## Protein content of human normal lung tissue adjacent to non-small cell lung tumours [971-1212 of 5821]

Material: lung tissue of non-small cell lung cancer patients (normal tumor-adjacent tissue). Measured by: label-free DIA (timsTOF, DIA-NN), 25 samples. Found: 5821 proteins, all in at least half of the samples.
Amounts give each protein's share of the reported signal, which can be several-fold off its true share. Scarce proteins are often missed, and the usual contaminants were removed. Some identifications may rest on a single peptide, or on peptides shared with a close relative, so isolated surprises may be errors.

Rank,Gene,Name,Abundance (%)
971,SORBS3,Vinexin,0.016
972,SSR4,Translocon-associated protein subunit delta,0.016
973,CCT7,T-complex protein 1 subunit eta,0.016
974,AQP1,Aquaporin-1,0.016
975,CMBL,Carboxymethylenebutenolidase homolog,0.016
976,MTHFD1,"C-1-tetrahydrofolate synthase, cytoplasmic",0.016
977,GIMAP4,GTPase IMAP family member 4,0.016
978,AKR1C3/AKR1C2/AKR1C1,Aldo-keto reductase family 1 member C3,0.016
979,AP1B1,AP-1 complex subunit beta-1,0.016
980,SFXN3,Sideroflexin-3,0.016
981,DNPEP,Aspartyl aminopeptidase,0.016
982,ACOT9,"Acyl-coenzyme A thioesterase 9, mitochondrial",0.016
983,NDRG1,Protein NDRG1,0.016
984,RPL18A,Large ribosomal subunit protein eL20,0.016
985,GLIPR2,Golgi-associated plant pathogenesis-related protein 1,0.016
986,USP5,Ubiquitin carboxyl-terminal hydrolase 5,0.016
987,APEH,Acylamino-acid-releasing enzyme,0.016
988,ARF6,ADP-ribosylation factor 6,0.016
989,PRKDC,DNA-dependent protein kinase catalytic subunit,0.016
990,CD55,Complement decay-accelerating factor,0.016
991,SBDS,Ribosome maturation protein SBDS,0.016
992,OLFML3,Olfactomedin-like protein 3,0.016
993,FLNC,Filamin-C,0.016
994,ALAD,Delta-aminolevulinic acid dehydratase,0.016
995,HMGB2,High mobility group protein B2,0.016
996,SUCLG2,"Succinate--CoA ligase [GDP-forming] subunit beta, mitochondrial",0.016
997,APOM,Apolipoprotein M,0.016
998,ETHE1,"Persulfide dioxygenase ETHE1, mitochondrial",0.016
999,DCTN2,Dynactin subunit 2,0.016
1000,SUCLG1,"Succinate--CoA ligase [ADP/GDP-forming] subunit alpha, mitochondrial",0.016
1001,PPT1,Palmitoyl-protein thioesterase 1,0.016
1002,PRDX4,Peroxiredoxin-4,0.016
1003,CTSC,Dipeptidyl peptidase 1,0.016
1004,EIF2S1,Eukaryotic translation initiation factor 2 subunit 1,0.016
1005,YBX1,Y-box-binding protein 1,0.016
1006,EIF4G1,Eukaryotic translation initiation factor 4 gamma 1,0.016
1007,TJP2,Tight junction protein 2,0.016
1008,UQCRC2,"Cytochrome b-c1 complex subunit 2, mitochondrial",0.016
1009,TFG,Protein TFG,0.016
1010,CD14,Monocyte differentiation antigen CD14,0.016
1011,GNAI3,Guanine nucleotide-binding protein G(i) subunit alpha-3,0.016
1012,PSMD8,26S proteasome non-ATPase regulatory subunit 8,0.016
1013,SRP14,Signal recognition particle 14 kDa protein,0.016
1014,PSMC3,26S proteasome regulatory subunit 6A,0.016
1015,NPEPPS,Puromycin-sensitive aminopeptidase,0.016
1016,EFHD2,EF-hand domain-containing protein D2,0.016
1017,PSAP,Prosaposin,0.016
1018,SLC25A1,"Tricarboxylate transport protein, mitochondrial",0.016
1019,IST1,IST1 homolog,0.016
1020,HLA-DPA1,"HLA class II histocompatibility antigen, DP alpha 1 chain",0.016
1021,MYDGF,Myeloid-derived growth factor,0.015
1022,MGP,Matrix Gla protein,0.015
1023,RNASE3,Eosinophil cationic protein,0.015
1024,GSTK1,Glutathione S-transferase kappa 1,0.015
1025,STAT1,Signal transducer and activator of transcription 1-alpha/beta,0.015
1026,NAXE,NAD(P)H-hydrate epimerase,0.015
1027,DDX3X/DDX3Y,ATP-dependent RNA helicase DDX3X,0.015
1028,CPVL,Probable serine carboxypeptidase CPVL,0.015
1029,RPS17,Small ribosomal subunit protein eS17,0.015
1030,PSMA3,Proteasome subunit alpha type-3,0.015
1031,ATP5MJ,"ATP synthase F(0) complex subunit j, mitochondrial",0.015
1032,AEBP1,Adipocyte enhancer-binding protein 1,0.015
1033,CFI,Complement factor I,0.015
1034,EPRS1,Bifunctional glutamate/proline--tRNA ligase,0.015
1035,EIF6,Eukaryotic translation initiation factor 6,0.015
1036,ATIC,Bifunctional purine biosynthesis protein ATIC,0.015
1037,CD63,CD63 antigen,0.015
1038,COPB1,Coatomer subunit beta,0.015
1039,BST1,ADP-ribosyl cyclase/cyclic ADP-ribose hydrolase 2,0.015
1040,RAB18,Ras-related protein Rab-18,0.015
1041,HEBP1,Heme-binding protein 1,0.015
1042,KHSRP,Far upstream element-binding protein 2,0.015
1043,SKP1,S-phase kinase-associated protein 1,0.015
1044,CHCHD3,MICOS complex subunit MIC19,0.015
1045,AIFM1,"Apoptosis-inducing factor 1, mitochondrial",0.015
1046,ECHDC1,Ethylmalonyl-CoA decarboxylase,0.015
1047,PSMC2,26S proteasome regulatory subunit 7,0.015
1048,DBNL,Drebrin-like protein,0.015
1049,PSMD5,26S proteasome non-ATPase regulatory subunit 5,0.015
1050,MACROH2A2,Core histone macro-H2A.2,0.015
1051,COPE,Coatomer subunit epsilon,0.015
1052,FH,"Fumarate hydratase, mitochondrial",0.015
1053,PFKL,"ATP-dependent 6-phosphofructokinase, liver type",0.015
1054,HSDL2,Hydroxysteroid dehydrogenase-like protein 2,0.015
1055,HNRNPUL2,Heterogeneous nuclear ribonucleoprotein U-like protein 2,0.015
1056,AKAP12,A-kinase anchor protein 12,0.015
1057,GNAI1,Guanine nucleotide-binding protein G(i) subunit alpha-1,0.015
1058,PAPSS2,Bifunctional 3'-phosphoadenosine 5'-phosphosulfate synthase 2,0.015
1059,CTSS,Cathepsin S,0.015
1060,FLOT1,Flotillin-1,0.015
1061,SNRPD1,Small nuclear ribonucleoprotein Sm D1,0.015
1062,AP2A2/AP2A1,AP-2 complex subunit alpha-2,0.015
1063,DYNLL1/DYNLL2,"Dynein light chain 1, cytoplasmic",0.015
1064,PRPS1,Ribose-phosphate pyrophosphokinase 1,0.015
1065,NAMPT,Nicotinamide phosphoribosyltransferase,0.015
1066,FERMT3,Fermitin family homolog 3,0.015
1067,ANK1,Ankyrin-1,0.015
1068,ASS1,Argininosuccinate synthase,0.015
1069,DDAH1,"N(G),N(G)-dimethylarginine dimethylaminohydrolase 1",0.015
1070,CDIPT,CDP-diacylglycerol--inositol 3-phosphatidyltransferase,0.014
1071,FLOT2,Flotillin-2,0.014
1072,FKBP3,Peptidyl-prolyl cis-trans isomerase FKBP3,0.014
1073,CAMP,Cathelicidin antimicrobial peptide,0.014
1074,ECI1,"Enoyl-CoA delta isomerase 1, mitochondrial",0.014
1075,BDH2,Dehydrogenase/reductase SDR family member 6,0.014
1076,RECQL,ATP-dependent DNA helicase Q1,0.014
1077,CFL2,Cofilin-2,0.014
1078,NUCB1,Nucleobindin-1,0.014
1079,GPD2,"Glycerol-3-phosphate dehydrogenase, mitochondrial",0.014
1080,SERPINF1,Pigment epithelium-derived factor,0.014
1081,PRX,Periaxin,0.014
1082,SFN,14-3-3 protein sigma,0.014
1083,PRPSAP2/PRPSAP1,Phosphoribosyl pyrophosphate synthase-associated protein 2,0.014
1084,TIMM13,Mitochondrial import inner membrane translocase subunit Tim13,0.014
1085,MPST,3-mercaptopyruvate sulfurtransferase,0.014
1086,RUVBL2,RuvB-like 2,0.014
1087,ATP6V1B2,"V-type proton ATPase subunit B, brain isoform",0.014
1088,TIMP3,Metalloproteinase inhibitor 3,0.014
1089,MUC1,Mucin-1,0.014
1090,NDRG2,Protein NDRG2,0.014
1091,GLRX,Glutaredoxin-1,0.014
1092,LRP1,Prolow-density lipoprotein receptor-related protein 1,0.014
1093,ALCAM,CD166 antigen,0.014
1094,NAPRT,Nicotinate phosphoribosyltransferase,0.014
1095,CRKL,Crk-like protein,0.014
1096,DNM2/DNM1,Dynamin-2,0.014
1097,SDHB,"Succinate dehydrogenase [ubiquinone] iron-sulfur subunit, mitochondrial",0.014
1098,PSMB9,Proteasome subunit beta type-9,0.014
1099,PALM2AKAP2,PALM2-AKAP2 fusion protein,0.014
1100,TES,Testin,0.014
1101,NUP205,Nuclear pore complex protein Nup205,0.014
1102,GM2A,Ganglioside GM2 activator,0.014
1103,GSS,Glutathione synthetase,0.014
1104,VPS4B/VPS4A,Vacuolar protein sorting-associated protein 4B,0.014
1105,PNP,Purine nucleoside phosphorylase,0.014
1106,EPB41,Protein 4.1,0.014
1107,SRSF4/SRSF6,Serine/arginine-rich splicing factor 4,0.014
1108,OLA1,Obg-like ATPase 1,0.014
1109,ASPH,Aspartyl/asparaginyl beta-hydroxylase,0.014
1110,SERBP1,SERPINE1 mRNA-binding protein 1,0.014
1111,COL1A1,Collagen alpha-1(I) chain,0.014
1112,TMA7,Translation machinery-associated protein 7,0.014
1113,CPA3,Mast cell carboxypeptidase A,0.014
1114,PAFAH1B2,Platelet-activating factor acetylhydrolase IB subunit alpha2,0.014
1115,THY1,Thy-1 membrane glycoprotein,0.014
1116,ARRB1,Beta-arrestin-1,0.014
1117,CYFIP1/CYFIP2,Cytoplasmic FMR1-interacting protein 1,0.014
1118,ADAM10,Disintegrin and metalloproteinase domain-containing protein 10,0.014
1119,ASPN,Asporin,0.014
1120,HSPA12B,Heat shock 70 kDa protein 12B,0.014
1121,ACOT13,Acyl-coenzyme A thioesterase 13,0.014
1122,RAB5B,Ras-related protein Rab-5B,0.014
1123,RAB8A,Ras-related protein Rab-8A,0.014
1124,PSMB3,Proteasome subunit beta type-3,0.014
1125,CNPY2,Protein canopy homolog 2,0.013
1126,OCLN,Occludin,0.013
1127,NDUFS1,"NADH-ubiquinone oxidoreductase 75 kDa subunit, mitochondrial",0.013
1128,PSMB7,Proteasome subunit beta type-7,0.013
1129,PPP1CB,Serine/threonine-protein phosphatase PP1-beta catalytic subunit,0.013
1130,API5,Apoptosis inhibitor 5,0.013
1131,SARS1,"Serine--tRNA ligase, cytoplasmic",0.013
1132,FBLN2,Fibulin-2,0.013
1133,ELAVL1,ELAV-like protein 1,0.013
1134,PDHB,"Pyruvate dehydrogenase E1 component subunit beta, mitochondrial",0.013
1135,LIMA1,LIM domain and actin-binding protein 1,0.013
1136,ADD3,Gamma-adducin,0.013
1137,MTARC2,Mitochondrial amidoxime reducing component 2,0.013
1138,ILF2,Interleukin enhancer-binding factor 2,0.013
1139,RBP4,Retinol-binding protein 4,0.013
1140,CSRP2,Cysteine and glycine-rich protein 2,0.013
1141,MYADM,Myeloid-associated differentiation marker,0.013
1142,LYPLA1,Acyl-protein thioesterase 1,0.013
1143,PSMC1,26S proteasome regulatory subunit 4,0.013
1144,CDH13,Cadherin-13,0.013
1145,PEPD,Xaa-Pro dipeptidase,0.013
1146,GNA11,Guanine nucleotide-binding protein subunit alpha-11,0.013
1147,ACSL1,Long-chain-fatty-acid--CoA ligase 1,0.013
1148,DDX39B,Spliceosome RNA helicase DDX39B,0.013
1149,EVPL,Envoplakin,0.013
1150,GLS,"Glutaminase kidney isoform, mitochondrial",0.013
1151,IDH3A,"Isocitrate dehydrogenase [NAD] subunit alpha, mitochondrial",0.013
1152,RARS1,"Arginine--tRNA ligase, cytoplasmic",0.013
1153,USP14,Ubiquitin carboxyl-terminal hydrolase 14,0.013
1154,GMPR/GMPR2,GMP reductase 1,0.013
1155,STXBP2,Syntaxin-binding protein 2,0.013
1156,ACOT1,Acyl-coenzyme A thioesterase 1,0.013
1157,C5,Complement C5,0.013
1158,TMX1,Thioredoxin-related transmembrane protein 1,0.013
1159,SF3B2,Splicing factor 3B subunit 2,0.013
1160,MTCH2,Mitochondrial carrier homolog 2,0.013
1161,ERAP1,Endoplasmic reticulum aminopeptidase 1,0.013
1162,LXN,Latexin,0.013
1163,TACSTD2,Tumor-associated calcium signal transducer 2,0.013
1164,GBP1,Guanylate-binding protein 1,0.013
1165,CD81,CD81 antigen,0.013
1166,CISD1,CDGSH iron-sulfur domain-containing protein 1,0.013
1167,TJP1,Tight junction protein 1,0.013
1168,ITGB2,Integrin beta-2,0.013
1169,CLEC3B,Tetranectin,0.013
1170,CFHR2/CFHR1,Complement factor H-related protein 2,0.013
1171,LSP1,Lymphocyte-specific protein 1,0.013
1172,EIF2S3,Eukaryotic translation initiation factor 2 subunit 3,0.013
1173,SLC34A2,Sodium-dependent phosphate transport protein 2B,0.013
1174,NDUFV1,"NADH dehydrogenase [ubiquinone] flavoprotein 1, mitochondrial",0.013
1175,XPNPEP3,Xaa-Pro aminopeptidase 3,0.013
1176,GALM,Galactose mutarotase,0.013
1177,ELOC,Elongin-C,0.013
1178,NARS1,"Asparagine--tRNA ligase, cytoplasmic",0.013
1179,TXNDC12,Thioredoxin domain-containing protein 12,0.013
1180,CZIB,CXXC motif containing zinc binding protein,0.013
1181,ACAA1,"3-ketoacyl-CoA thiolase, peroxisomal",0.013
1182,SPON1,Spondin-1,0.013
1183,PTPRC,Receptor-type tyrosine-protein phosphatase C,0.013
1184,SERPINF2,Alpha-2-antiplasmin,0.013
1185,ACTR1A,Alpha-centractin,0.013
1186,MAPRE1,Microtubule-associated protein RP/EB family member 1,0.013
1187,DDB1,DNA damage-binding protein 1,0.012
1188,H1-2,Histone H1.2,0.012
1189,PSMD11,26S proteasome non-ATPase regulatory subunit 11,0.012
1190,CPNE1,Copine-1,0.012
1191,NSF,Vesicle-fusing ATPase,0.012
1192,HYOU1,Hypoxia up-regulated protein 1,0.012
1193,EIF3A,Eukaryotic translation initiation factor 3 subunit A,0.012
1194,LBR,Delta(14)-sterol reductase LBR,0.012
1195,PRPF19,Pre-mRNA-processing factor 19,0.012
1196,EIF3K,Eukaryotic translation initiation factor 3 subunit K,0.012
1197,EPS8L2,Epidermal growth factor receptor kinase substrate 8-like protein 2,0.012
1198,MLEC,Malectin,0.012
1199,CRK,Adapter molecule crk,0.012
1200,STX12,Syntaxin-12,0.012
1201,LSM4,U6 snRNA-associated Sm-like protein LSm4,0.012
1202,COX17,Cytochrome c oxidase copper chaperone,0.012
1203,RAB5A,Ras-related protein Rab-5A,0.012
1204,VAPA,Vesicle-associated membrane protein-associated protein A,0.012
1205,SACM1L,Phosphatidylinositol-3-phosphatase SAC1,0.012
1206,IGHV1-3/IGHV1-69/IGHV1-46,Immunoglobulin heavy variable 1-3,0.012
1207,HBE1/HBG1/HBG2,Hemoglobin subunit epsilon,0.012
1208,PSMD2,26S proteasome non-ATPase regulatory subunit 2,0.012
1209,ATL3,Atlastin-3,0.012
1210,KIF5B,Kinesin-1 heavy chain,0.012
1211,ACAT2,"Acetyl-CoA acetyltransferase, cytosolic",0.012
1212,LSM8,U6 snRNA-associated Sm-like protein LSm8,0.012